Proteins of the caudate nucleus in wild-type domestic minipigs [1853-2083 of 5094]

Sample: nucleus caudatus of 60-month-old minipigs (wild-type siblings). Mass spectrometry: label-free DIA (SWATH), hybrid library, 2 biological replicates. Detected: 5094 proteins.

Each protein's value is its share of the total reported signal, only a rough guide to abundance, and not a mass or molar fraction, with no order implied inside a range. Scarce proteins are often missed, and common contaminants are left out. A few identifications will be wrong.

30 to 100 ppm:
gene name	description
A0A287AJR4	NHP2-like protein 1
A0A5G2RH67	
ACADSB	Short/branched chain specific acyl-CoA dehydrogenase, mitochondrial
ACBD5	Acyl-CoA-binding domain-containing protein 5
ACTR8	Choline dehydrogenase
ACYP1	Acylphosphatase-1
ADK	Adenosine kinase
ADSS2	Adenylosuccinate synthetase isozyme 2
AGFG1	Arf-GAP domain and FG repeat-containing protein 1
AGPAT5	1-acylglycerol-3-phosphate O-acyltransferase 5
AIMP1	Aminoacyl tRNA synthetase complex interacting multifunctional protein 1
AKT3	non-specific serine/threonine protein kinase
ALDH1L1	10-formyltetrahydrofolate dehydrogenase
AMPD2	AMP deaminase
ANK1	Ankyrin-1
ANP32A	Acidic leucine-rich nuclear phosphoprotein 32 family member
AP3M1	AP-3 complex subunit mu-1
APLP1	Amyloid beta like protein 1
APRT	adenine phosphoribosyltransferase
ARF6	ADP-ribosylation factor 6
ARFGEF3	ARFGEF family member 3
ARHGAP44	Rho GTPase-activating protein 44
ARHGDIB	Rho GDP dissociation inhibitor beta
ARMT1	Sugar phosphate phosphatase
ASPSCR1	ASPSCR1 tether for SLC2A4, UBX domain containing
ASS1	Argininosuccinate synthase
ATP9A	Phospholipid-transporting ATPase
AVL9	AVL9 cell migration associated
BCL2L13	BCL2 like 13
BCS1L	Mitochondrial chaperone BCS1
BRK1	Protein BRICK1
C3	Complement C3
CACNA2D2	Calcium voltage-gated channel auxiliary subunit alpha2delta 2
CARMIL1	Capping protein regulator and myosin 1 linker 1
CBR4	3-oxoacyl-[acyl-carrier-protein] reductase
CCDC22	Coiled-coil domain-containing protein 22
CHGB	Secretogranin-1
CHMP2A	Charged multivesicular body protein 2A
CHMP4B	Charged multivesicular body protein 4B
CIAPIN1	Anamorsin
CLCN4	Chloride channel protein
CLIP1	CAP-Gly domain containing linker protein 1
COL18A1	Collagen alpha-1(XVIII) chain
COX7C	Cytochrome c oxidase subunit 7C, mitochondrial
CPD	Carboxypeptidase D
CPNE1	Copine-1
CPNE3	Copine-3
CPOX	Oxygen-dependent coproporphyrinogen-III oxidase, mitochondrial
CPPED1	Calcineurin like phosphoesterase domain containing 1
CSAD	Cysteine sulfinic acid decarboxylase
CUL4A	Cullin-4A
CYB5A	Cytochrome b5
CZIB	CXXC motif containing zinc binding protein
DDC	Aromatic-L-amino-acid decarboxylase
DDOST	Dolichyl-diphosphooligosaccharide--protein glycosyltransferase 48 kDa subunit
DDX19A	RNA helicase
DMWD	DM1 locus, WD repeat containing
DNAJA3	DnaJ heat shock protein family (Hsp40) member A3
DNAJB4	DnaJ heat shock protein family (Hsp40) member B4
DNAJB6	DnaJ heat shock protein family (Hsp40) member B6
DOCK9	Dedicator of cytokinesis 9
DYNLRB2	Dynein light chain roadblock
ECH1	Delta(3,5)-Delta(2,4)-dienoyl-CoA isomerase, mitochondrial
EIF3C	Eukaryotic translation initiation factor 3 subunit C
EIF3D	Eukaryotic translation initiation factor 3 subunit D
EIF3J	Eukaryotic translation initiation factor 3 subunit J
EIF4A3	Eukaryotic initiation factor 4A-III
EIF4E	Eukaryotic translation initiation factor 4E
ENAH	Protein enabled homolog
ETHE1	Persulfide dioxygenase ETHE1, mitochondrial
F11R	Junctional adhesion molecule A
F1S415	
F1STC5	Ig-like domain-containing protein
FKBP1B	peptidylprolyl isomerase
G3BP2	Ras GTPase-activating protein-binding protein 2
GHITM	Growth hormone-inducible transmembrane protein
GLG1	Golgi apparatus protein 1
GMDS	GDP-mannose 4,6 dehydratase
GMPR2	GMP reductase
GNB3	G protein subunit beta 3
GNG12	Guanine nucleotide-binding protein subunit gamma
GNPDA2	Glucosamine-6-phosphate isomerase
GOLGA2	Golgin subfamily A conserved domain-containing protein
GRIA3	Glutamate receptor
GRIN1	Glutamate receptor
GRM3	Metabotropic glutamate receptor 3
GSK3A	[tau protein] kinase
GSR	Glutathione reductase
GUCY1A1	Guanylate cyclase soluble subunit alpha-1
GUK1	Guanylate kinase
H1-0	Histone H1.0
HERC4	Probable E3 ubiquitin-protein ligase HERC4
HEXA	Beta-hexosaminidase
HMGCL	hydroxymethylglutaryl-CoA lyase
HNRNPH3	Heteroous nuclear ribonucleoprotein H3
HSD17B11	Estradiol 17-beta-dehydrogenase 11
HSPBP1	Hsp70-binding protein 1
IGBP1	Immunoglobulin binding protein 1
IGSF1	Immunoglobulin superfamily member 1
ILK	Scaffold protein ILK
ITGB1	Integrin beta
KATNAL1	Multifunctional fusion protein
KCNA1	Potassium voltage-gated channel subfamily A member 1
L2HGDH	L-2-hydroxyglutarate dehydrogenase, mitochondrial
LOC100157017	Glyoxylate reductase/hydroxypyruvate reductase
LPCAT4	Lysophosphatidylcholine acyltransferase 4
LRRC4B	Leucine rich repeat containing 4B
LRRC57	Leucine-rich repeat-containing protein 57
LRRC59	Leucine-rich repeat-containing protein 59
MANF	Mesencephalic astrocyte derived neurotrophic factor
MAP1S	Microtubule associated protein 1S
MAPK8IP3	C-Jun-amino-terminal kinase-interacting protein 3
MARCKSL1	MARCKS-related protein
MCU	Calcium uniporter protein
MLC1	Modulator of VRAC current 1
MRI1	Methylthioribose-1-phosphate isomerase
MT3	Metallothionein-3
MTSS2	MTSS I-BAR domain containing 2
MVK	Mevalonate kinase
MYEF2	Myelin expression factor 2
NANS	N-acetylneuraminate-9-phosphate synthase
NAPRT1	Nicotinate phosphoribosyltransferase
NDUFA11	NADH dehydrogenase [ubiquinone] 1 alpha subcomplex subunit 11
NTRK2	Tyrosine-protein kinase receptor
NUMA1	Nuclear mitotic apparatus protein 1
OPALIN	Opalin
OPTN	Optineurin
OXSR1	Serine/threonine-protein kinase OSR1
PARP1	Poly [ADP-ribose] polymerase
PDE1A	Phosphodiesterase
PDXDC1	Pyridoxal-dependent decarboxylase domain-containing protein 1
PEX5L	PEX5-related protein
PGM3	Phosphoacetylglucosamine mutase
PIP4K2C	Phosphatidylinositol 5-phosphate 4-kinase type-2 gamma
PLBD2	Phospholipase B-like
PLGRKT	Plasminogen receptor with a C-terminal lysine
PLPP3	Phospholipid phosphatase 3
PLPPR4	Phospholipid phosphatase-related protein type 4
PODN	Podocan
PPFIA2	PTPRF interacting protein alpha 2
PPIF	Peptidyl-prolyl cis-trans isomerase
PPM1A	Protein phosphatase 1A
PPM1E	Protein phosphatase 1E
PPT1	Palmitoyl-protein thioesterase 1
PREPL	Prolyl endopeptidase
PRMT1	type I protein arginine methyltransferase
PSIP1	PC4 and SFRS1-interacting protein
PSMD7	26S proteasome non-ATPase regulatory subunit 7
PSPC1	Paraspeckle component 1
PTGR3	15-oxoprostaglandin 13-reductase
PYCR2	Pyrroline-5-carboxylate reductase
RAB2B	RAB2B, member RAS onco family
RAB4B	Ras-related protein Rab-4
RAB5B	RAB5B, member RAS onco family
RABGAP1	Rab GTPase-activating protein 1
RABGEF1	Rab5 GDP/GTP exchange factor
RANGAP1	Ran GTPase-activating protein 1
RASA1	Ras GTPase-activating protein 1
RBBP9	Serine hydrolase RBBP9
RDH11	NADP-retinol dehydrogenase
RHEB	GTP-binding protein Rheb
RMDN3	Regulator of microtubule dynamics protein 3
RNPS1	Enoyl-CoA delta isomerase 1, mitochondrial
RO60	RNA-binding protein RO60
RPL17	Large ribosomal subunit protein uL22
RPL19	Large ribosomal subunit protein eL19
RPL23	Large ribosomal subunit protein uL14
RPL34	Large ribosomal subunit protein eL34
RPL9	Large ribosomal subunit protein uL6
RPS14	Small ribosomal subunit protein uS11
RPS17	Small ribosomal subunit protein eS17
RPS26	Small ribosomal subunit protein eS26
RPS6KA5	Ribosomal protein S6 kinase alpha-5
RRAS2	RAS related 2
RTCA	RNA 3'-terminal phosphate cyclase
SCAMP3	Secretory carrier-associated membrane protein
SCAMP5	Secretory carrier-associated membrane protein
SEC23A	Protein transport protein SEC23
SERPINB9	Serpin peptidase inhibitor, clade B (ovalbumin), member 9
SET	SET nuclear proto-onco
SFXN4	Sideroflexin 4
SH3GL1	Endophilin-A2
SHMT2	Serine hydroxymethyltransferase
SLC27A4	Arachidonate--CoA ligase
SLC2A13	Proton myo-inositol cotransporter
SLC4A10	Anion exchange protein
SLC6A1	Transporter
SLC7A14	Putative cationic amino acid transporter
SMAP2	Small ArfGAP2
SMPD3	Sphingomyelin phosphodiesterase 3
SNPH	Syntaphilin
SNRPA1	Small nuclear ribonucleoprotein polypeptide A'
SNX6	Sorting nexin
SPARC	SPARC
SPG7	Mitochondrial inner membrane m-AAA protease component paraplegin
SRGAP3	SLIT-ROBO Rho GTPase activating protein 3
SRSF2	Serine/arginine-rich splicing factor 2
STK39	non-specific serine/threonine protein kinase
STT3B	Dolichyl-diphosphooligosaccharide--protein glycosyltransferase subunit STT3B
SUGP2	SURP and G-patch domain containing 2
SULT4A1	Sulfotransferase
SWAP70	Switch-associated protein 70
SYAP1	Synapse-associated protein 1
SYN3	Synapsin III
TBCA	Tubulin-specific chaperone A
TECPR1	Tectonin beta-propeller repeat-containing protein 1
TECR	Trans-2,3-enoyl-CoA reductase
TIMM50	Mitochondrial import inner membrane translocase subunit TIM50
TIMM9	Mitochondrial import inner membrane translocase subunit
TJP2	Tight junction protein 2
TMEM163	Transmembrane protein 163
TMEM43	Transmembrane protein 43
TPP1	Tripeptidyl-peptidase 1
TRAPPC4	Trafficking protein particle complex subunit 4
TRAPPC9	Trafficking protein particle complex subunit 9
TRIM28	Transcription intermediary factor 1-beta
TRPV2	Transient receptor potential cation channel subfamily V member 2
TSC2	Tuberin
TSN	Translin
TTYH1	Protein tweety homolog
TWF1	Twinfilin-1
TXNDC17	Thioredoxin domain-containing protein 17
UFD1	Ubiquitin recognition factor in ER-associated degradation protein 1
VCAM1	Vascular cell adhesion molecule 1
VPS18	Vacuolar protein sorting-associated protein 18 homolog
VPS52	Vacuolar protein sorting-associated protein 52 homolog
WASF2	Wiskott-Aldrich syndrome protein family member
WASF3	Wiskott-Aldrich syndrome protein family member
WNK2	non-specific serine/threonine protein kinase
XPO5	Exportin-5
ZMPSTE24	CAAX prenyl protease